## Large ribosomal subunit protein uL30 (RPL7), Homo sapiens [P18124] (entries 1 to 277 of 1387)

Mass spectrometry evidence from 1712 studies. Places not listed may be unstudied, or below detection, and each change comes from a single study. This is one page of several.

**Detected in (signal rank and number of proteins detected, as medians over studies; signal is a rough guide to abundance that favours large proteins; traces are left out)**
293T cells (Homo sapiens with Severe acute respiratory syndrome coronavirus 2) — rank 37 of 7600 (1 study)
rectal cancer — rank 30 of 4000 (1 study)
patient-derived tumoroids — rank 39 of 6600 (1 study)
Huh7 cells (Homo sapiens with MERS coronavirus) — rank 41 of 6900 (1 study)
SCC61 cells — rank 29 of 3300 (1 study)
H1944 cells — rank 30 of 2700 (1 study)
lymphoma cell lines — rank 56 of 9100 (1 study)
HEK293 Flp-In cells — rank 54 of 8400 (1 study)
BLM cells — rank 55 of 7700 (1 study)
MV4-11 cells — rank 50 of 6300 (6 studies, 33 to 140)
Flp-In 293 cells — rank 57 of 7700 (1 study)
pancreatic stroma — rank 30 of 2000 (1 study)
JSQ-3 cells — rank 39 of 3300 (1 study)
RCC4 cells — rank 55 of 6300 (1 study)
SK-MEL-147 cells — rank 62 of 8000 (1 study)
OCI-AML3 cells — rank 47 of 4300 (3 studies, 32 to 200)
ChiPS4 cells — rank 45 of 3900 (1 study)
EGI-1 cells — rank 57 of 5800 (1 study)
Flp-In T-REx 293 cells — rank 69 of 8300 (1 study)
colon cancer cells — rank 60 of 6100 (1 study)
skin organoid epidermis — rank 65 of 7100 (1 study)
LS1034 cells — rank 72 of 7900 (1 study)
telencephalic organoids — rank 63 of 5900 (1 study)
glioma stem cells — rank 69 of 7000 (3 studies, 46 to 86)
HMy2.C1R cells — rank 73 of 7700 (1 study)
SNU-C5 cells (Homo sapiens with Escherichia coli) — rank 80 of 9100 (1 study)
Ramos cells — rank 57 of 4500 (5 studies, 35 to 120)
OVCAR-3 cells — rank 73 of 7300 (3 studies, 62 to 170)
exocrine pancreas — rank 70 of 5800 (2 studies, 57 to 82)
A549-ACE2 cells (Homo sapiens with Severe acute respiratory syndrome-related coronavirus) — rank 69 of 5700 (1 study)
QBI-293 cells — rank 77 of 7000 (1 study)
SNU-C5 cells — rank 83 of 8000 (1 study)
HT-1080 cells — rank 67 of 5000 (5 studies, 44 to 120)
HT-29 cells — rank 82 of 7100 (6 studies, 20 to 1100)
induced pluripotent stem cells — rank 80 of 7000 (20 studies, middle half 62 to 110)
pluripotent stem cells — rank 73 of 5600 (1 study)
HAP1 cells — rank 82 of 7000 (12 studies, middle half 67 to 240)
cholangiocytes — rank 86 of 7500 (1 study)
NCI-H2030 cells — rank 75 of 5600 (2 studies, 64 to 86)
ERα-CALUX cells — rank 69 of 4700 (1 study)
SK-MEL-239 cells — rank 69 of 4700 (1 study)
LNCaP AI cells — rank 83 of 6700 (1 study)
Huh7 cells (Homo sapiens with SARS coronavirus) — rank 82 of 6500 (1 study)
293T cells — rank 76 of 5400 (2 studies, 33 to 120)
SKOV3-IP1 cells — rank 82 of 6300 (1 study)
iPSC-derived endothelial cells — rank 85 of 6700 (1 study)
RD cells — rank 92 of 7700 (2 studies, 55 to 130)
imBMEP-A cells — rank 62 of 3500 (1 study)
NCI-H23 cells — rank 78 of 5400 (2 studies, 40 to 120)
CHP-212 cells — rank 46 of 1900 (1 study)
U1 cells (Homo sapiens with Human immunodeficiency virus 1) — rank 85 of 6400 (1 study)
DU145 cells — rank 86 of 6200 (2 studies, 86 to 87)
MD55A3 cells — rank 99 of 7700 (1 study)
LN-18 cells — rank 54 of 2300 (1 study)
SD-1 cells — rank 87 of 5700 (1 study)
PNT1A cells — rank 84 of 5300 (1 study)
endothelial colony forming cells — rank 110 of 8300 (1 study)
SCC-25 cells — rank 67 of 3300 (1 study)
microglia — rank 100 of 7200 (1 study)
SK-HEP-1 cells — rank 71 of 3600 (1 study)
pancreas — rank 70 of 3600 (6 studies, 42 to 410)
SK-MEL-28 cells — rank 99 of 7000 (2 studies, 73 to 120)
IMR-90 cells — rank 100 of 7500 (1 study)
hematopoietic stem cells — rank 71 of 3500 (1 study)
JHOC-5 cells — rank 100 of 6900 (2 studies, 90 to 110)
Merkel cell carcinoma xenograft tumor (Homo sapiens with Mus musculus) — rank 120 of 11000 (1 study)
BE(2)-C cells — rank 92 of 5400 (2 studies, 57 to 130)
pericytes — rank 100 of 6500 (1 study)
JeKo-1 cells — rank 94 of 5500 (1 study)
SQ20B cells — rank 72 of 3200 (1 study)
THP-1 cells (Homo sapiens with Semliki Forest virus) — rank 89 of 4900 (1 study)
colorectal adenoma — rank 92 of 5200 (2 studies, 71 to 110)
OECM-1 cells — rank 100 of 6700 (1 study)
gingival fibroblasts (Homo sapiens with Human alphaherpesvirus 1) — rank 92 of 5200 (1 study)
SK-N-BE(2) cells — rank 100 of 6600 (2 studies, 66 to 140)
cultured cancer cells — rank 120 of 8300 (1 study)
ES-2 cells — rank 90 of 4800 (1 study)
HUVEC — rank 100 of 6000 (7 studies, 72 to 190)
trophectoderm-like cells — rank 120 of 8600 (1 study)
MEL202 R625G-DEG cells — rank 120 of 7900 (1 study)
OCI-AML2 cells — rank 96 of 5200 (2 studies, 46 to 150)
KM12C cells — rank 110 of 6800 (1 study)
1321N1 cells — rank 140 of 11000 (1 study)
HFE145 cells — rank 65 of 2400 (1 study)
fibroblasts — rank 100 of 5700 (6 studies, 70 to 710)
NIH:OVCAR-3 cells — rank 95 of 4900 (1 study)
SW480 cells — rank 110 of 6500 (9 studies, middle half 94 to 180)
T-REx-293 cells — rank 110 of 7100 (2 studies, 86 to 140)
SK-N-BE(2)-C cells — rank 94 of 4700 (1 study)
IGROV1 cells — rank 99 of 5200 (1 study)
bone marrow mesenchymal stem cells — rank 87 of 4000 (3 studies, 53 to 140)
KM12SM cells — rank 110 of 6700 (1 study)
H1975 cells — rank 76 of 3000 (1 study)
oral squamous cell carcinoma — rank 94 of 4600 (1 study)
OE19 cells — rank 80 of 3200 (1 study)
double-positive cells — rank 110 of 5800 (1 study)
HFF-1 cells — rank 97 of 4700 (4 studies, 92 to 110)
A1847 cells — rank 94 of 4400 (1 study)
HEK293A cells — rank 94 of 4400 (1 study)
iPSC-derived cardiomyocyte differentiation culture — rank 94 of 4400 (1 study)
A431/CCKBR cells — rank 85 of 3500 (1 study)
iPSC-derived cardiac cells — rank 120 of 6800 (1 study)
olfactory neuroepithelial cells — rank 79 of 2900 (1 study)
H9 embryonic stem cells — rank 99 of 4600 (1 study)
H460 cells — rank 100 of 4800 (2 studies, 61 to 140)
lung adenocarcinoma cells — rank 110 of 5600 (3 studies, 72 to 290)
K562 cells — rank 120 of 5900 (24 studies, middle half 77 to 230)
SW620 cells — rank 110 of 5000 (6 studies, 74 to 180)
SK-MEL-2 cells — rank 120 of 6600 (1 study)
DLD-1 cells — rank 93 of 3800 (9 studies, middle half 90 to 100)
iPSC-derived astrocytes (Homo sapiens with JC polyomavirus) — rank 130 of 7600 (1 study)
OCI-AML5 cells — rank 120 of 5900 (1 study)
RKO cells — rank 110 of 5200 (9 studies, middle half 83 to 220)
NUGC-4 cells — rank 74 of 2300 (1 study)
A2780 cells — rank 120 of 6100 (4 studies, 76 to 800)
H4 neuroglioma cells — rank 91 of 3500 (1 study)
iPSC-derived dopaminergic neurons — rank 140 of 8800 (1 study)
CD8+ CAR-T cells — rank 120 of 6400 (1 study)
MOLT-16 cells — rank 90 of 3400 (1 study)
HSC-6 cells — rank 89 of 3200 (1 study)
KM12 cells — rank 120 of 5500 (2 studies, 93 to 140)
AGS cells — rank 110 of 5300 (3 studies, 100 to 130)
DAOY cells — rank 120 of 5900 (2 studies, 50 to 190)
HUVEC-CS cells — rank 120 of 5900 (1 study)
brain endothelial cells — rank 140 of 8500 (1 study)
D283 Med cells — rank 150 of 9600 (1 study)
BEAS-2B cells — rank 110 of 5100 (2 studies, 84 to 140)
pancreatic cancer cells — rank 120 of 6300 (3 studies, 66 to 220)
HCC827 cells — rank 110 of 4500 (2 studies, 95 to 120)
nasal epithelium ALI culture (Homo sapiens with Severe acute respiratory syndrome coronavirus 2) — rank 100 of 4300 (1 study)
induced hepatocytes — rank 120 of 5900 (1 study)
LPS141 cells — rank 130 of 6600 (1 study)
Huh7 xenograft tumor (Homo sapiens with Mus musculus) — rank 110 of 4400 (1 study)
HEK293 cells — rank 120 of 5400 (53 studies, middle half 80 to 190)
1BR3-hTERT cells — rank 140 of 7400 (1 study)
MelJuSo cells — rank 120 of 5000 (2 studies, 96 to 130)
MKN45 cells — rank 80 of 2400 (1 study)
HCT116 cells — rank 120 of 5100 (34 studies, middle half 82 to 180)
WM239A cells — rank 140 of 7200 (1 study)
LS180 cells — rank 170 of 11000 (1 study)
HFF-1 cells (Homo sapiens with Monkeypox virus) — rank 90 of 3000 (1 study)
KG-1 cells — rank 130 of 6000 (1 study)
NLF cells — rank 98 of 3600 (1 study)
A375 cells — rank 120 of 5600 (16 studies, middle half 80 to 190)
NT2-D1 cells — rank 110 of 4800 (1 study)
AML blasts — rank 130 of 5800 (2 studies, 79 to 170)
SW48 cells — rank 96 of 3400 (1 study)
ACHN cells — rank 97 of 3400 (1 study)
MOLM-13 cells — rank 120 of 4800 (4 studies, 32 to 170)
Huh7 cells — rank 140 of 6500 (14 studies, middle half 70 to 160)
MUTZ-3 cells — rank 110 of 4200 (1 study)
OCI cells — rank 90 of 2900 (1 study)
AC16 cells — rank 140 of 6500 (2 studies, 87 to 180)
A549-ACE2 cells — rank 130 of 5700 (3 studies, 67 to 240)
KG-1a cells — rank 130 of 6000 (1 study)
CD4+ T cells — rank 120 of 5200 (4 studies, 110 to 170)
neurons — rank 130 of 5800 (1 study)
kidney endothelial cells — rank 160 of 8500 (1 study)
skin dermal-epidermal junction — rank 52 of 920 (1 study)
hTERT-BJ-5ta fibroblasts — rank 83 of 2300 (1 study)
lung endothelial cells — rank 160 of 8500 (1 study)
nasal epithelium ALI culture — rank 110 of 4300 (1 study)
bronchial epithelial cells — rank 100 of 3700 (3 studies, 72 to 230)
A549-ACE2 cells (Homo sapiens with Severe acute respiratory syndrome coronavirus 2) — rank 130 of 5700 (3 studies, 70 to 280)
ovarian tumor — rank 150 of 7300 (3 studies, 140 to 230)
OMM2.3 cells — rank 100 of 3300 (1 study)
U-87 MG cells — rank 130 of 5200 (4 studies, 38 to 200)
medulloblastoma tumor — rank 160 of 8300 (1 study)
CuFi-5 cells — rank 110 of 3700 (1 study)
SIG-M5 cells — rank 130 of 5800 (1 study)
OVCAR-8 cells — rank 140 of 6000 (3 studies, 64 to 840)
HMEC-1 cells — rank 100 of 3300 (1 study)
adipose-derived stem cells — rank 98 of 3100 (1 study)
embryonic stem cells — rank 150 of 7100 (6 studies, 58 to 720)
Huh7 cells (Homo sapiens with Severe acute respiratory syndrome coronavirus 2) — rank 140 of 5900 (2 studies, 49 to 220)
HBEC3-KT cells — rank 120 of 4600 (1 study)
tumor pericytes — rank 130 of 5600 (1 study)
Calu-3 cells — rank 150 of 7400 (2 studies, 150 to 160)
HEL92.1.7 cells — rank 140 of 5800 (1 study)
Calu-3 cells (Homo sapiens with Severe acute respiratory syndrome coronavirus 2) — rank 150 of 7400 (4 studies, 120 to 440)
PSN1 cells — rank 170 of 8900 (1 study)
neuroepithelial stem cells — rank 100 of 3200 (1 study)
NBL-S cells — rank 110 of 3900 (1 study)
LP-1 cells — rank 160 of 8100 (1 study)
SH-SY5Y cells — rank 150 of 7100 (16 studies, middle half 86 to 210)
enteroids — rank 140 of 6300 (1 study)
H4 cells — rank 130 of 5100 (1 study)
cancer-associated fibroblasts — rank 150 of 6700 (2 studies, 110 to 180)
HFF-1 cells (Homo sapiens with Human betaherpesvirus 5) — rank 130 of 5100 (1 study)
gastric cancer cell lines — rank 160 of 7500 (1 study)
neural stem cells — rank 170 of 8400 (2 studies, 83 to 250)
SK-N-BE(2) cells (Homo sapiens with Human alphaherpesvirus 3) — rank 140 of 5600 (1 study)
A549 cells (Homo sapiens with Influenza B virus) — rank 130 of 5300 (1 study)
activated CD4+ T cells — rank 110 of 3400 (1 study)
MDA-MB-415 cells — rank 120 of 4000 (1 study)
HEK293T cells — rank 130 of 4700 (50 studies, middle half 76 to 200)
lung microvascular endothelial cells — rank 120 of 4600 (1 study)
Jurkat cells — rank 130 of 5000 (20 studies, middle half 94 to 180)
A431 cells — rank 140 of 6200 (4 studies, 58 to 230)
CaOV3 cells — rank 130 of 5000 (1 study)
A549 cells — rank 140 of 6200 (33 studies, middle half 90 to 240)
mesenchymal stem cells — rank 130 of 4800 (4 studies, 48 to 150)
H1299 cells — rank 160 of 7300 (3 studies, 110 to 660)
EOL-1 cells — rank 140 of 5900 (1 study)
NCI-H1975 cells — rank 140 of 5500 (2 studies, 73 to 200)
OVSAHO cells — rank 130 of 5000 (1 study)
143B cells — rank 120 of 4500 (1 study)
cytotrophoblast progenitor cells — rank 100 of 2900 (1 study)
2102Ep cells — rank 110 of 3200 (1 study)
fibroblasts (Homo sapiens with human cytomegalovirus) — rank 150 of 6600 (1 study)
H226 cells — rank 110 of 3100 (1 study)
KCNR cells — rank 180 of 8700 (1 study)
pancreatic tumor epithelium — rank 110 of 3200 (1 study)
umbilical vein endothelial cells — rank 120 of 4100 (6 studies, 60 to 400)
pelvis bone marrow — rank 140 of 5500 (1 study)
SUM159PT cells — rank 140 of 5600 (6 studies, 52 to 370)
NALM-6 cells — rank 170 of 8100 (1 study)
brain microvascular endothelial cells — rank 130 of 4900 (5 studies, 98 to 180)
SCC13 cells — rank 130 of 4400 (1 study)
TIG-3 cells — rank 160 of 6700 (1 study)
HepAD38 cells — rank 130 of 4400 (1 study)
iPSC-derived midbrain progenitor cells — rank 160 of 6700 (1 study)
blood outgrowth endothelial cells — rank 180 of 8300 (1 study)
BJ-5ta cells — rank 160 of 6400 (1 study)
iPSC-derived neurons — rank 160 of 6800 (6 studies, 36 to 260)
iPSC-derived cardioids — rank 130 of 4600 (1 study)
LUHMES cells — rank 130 of 4700 (2 studies, 46 to 220)
jejunal enteroids — rank 160 of 6700 (1 study)
LS174T cells — rank 130 of 4700 (2 studies, 100 to 170)
PL45 cells — rank 98 of 2500 (1 study)
MNT-1 cells — rank 150 of 5800 (2 studies, 90 to 210)
OPM-2 cells — rank 180 of 8100 (1 study)
SET-2 cells — rank 150 of 5900 (1 study)
H1688 cells — rank 92 of 2200 (1 study)
iPSC-derived astrocytes — rank 160 of 6800 (4 studies, 120 to 340)
colon goblet cells — rank 160 of 6800 (1 study)
MIA PaCa-2 cells — rank 140 of 5100 (13 studies, middle half 120 to 250)
Huh1 cells — rank 150 of 5900 (2 studies, 96 to 210)
PLB-985 cells — rank 150 of 5900 (1 study)
PC-3 and PC-3M cells — rank 100 of 2600 (1 study)
A549 cells (Homo sapiens with Influenza A virus) — rank 170 of 7100 (4 studies, 110 to 220)
SKM-1 cells — rank 160 of 6000 (1 study)
OV81.2 cells — rank 170 of 7200 (1 study)
MM.1S cells — rank 150 of 5600 (8 studies, middle half 130 to 300)
Caki-1 cells — rank 96 of 2200 (3 studies, 72 to 210)
prostate cancer cells — rank 140 of 4500 (4 studies, 55 to 420)
Huh7 cells (Homo sapiens with Dengue virus) — rank 88 of 1800 (1 study)
VCaP cells — rank 160 of 6300 (2 studies, 140 to 180)
cardiac microtissue — rank 120 of 3300 (1 study)
N/TERT keratinocytes — rank 140 of 4700 (1 study)
prostate cancer organoids — rank 180 of 7100 (1 study)
CCRF-CEM cells — rank 130 of 3600 (1 study)
SeAx cells — rank 120 of 3500 (1 study)
OV231 cells — rank 180 of 7200 (1 study)
T cells — rank 130 of 3700 (7 studies, 53 to 650)
ACH-3P cells — rank 110 of 2600 (1 study)
transplanted colon organoids — rank 140 of 4700 (1 study)
dentate gyrus — rank 150 of 4900 (1 study)
pancreatic islets — rank 140 of 4700 (3 studies, 140 to 320)
VL-17A cells — rank 160 of 6100 (1 study)
liver endothelial cells — rank 190 of 8400 (1 study)
aortic smooth muscle cells — rank 150 of 5300 (1 study)
Burkitt lymphoma tumor — rank 150 of 4900 (1 study)
dermal microvascular endothelial cells — rank 170 of 6700 (2 studies, 88 to 260)
Huh-7 Lunet cells — rank 110 of 2700 (1 study)
U-937 cells — rank 150 of 4900 (7 studies, 45 to 280)
C3A cells — rank 130 of 3400 (1 study)
intestinal epithelial cell monolayers — rank 160 of 5500 (1 study)
limbal epithelial stem cells — rank 140 of 4100 (1 study)
N/TERT-1 keratinocytes — rank 180 of 6900 (1 study)
Caco-2 cells — rank 150 of 4500 (7 studies, 70 to 500)
naive T cells — rank 160 of 5400 (1 study)
induced neurons — rank 170 of 5900 (5 studies, 110 to 640)
PANC-1 cells — rank 130 of 3700 (10 studies, middle half 110 to 230)
BxPC-3 cells — rank 120 of 2800 (4 studies, 82 to 180)
THP-1 cells (Homo sapiens with Mycobacterium marinum) — rank 120 of 3100 (1 study)
LNCaP cells — rank 150 of 5000 (8 studies, middle half 110 to 210)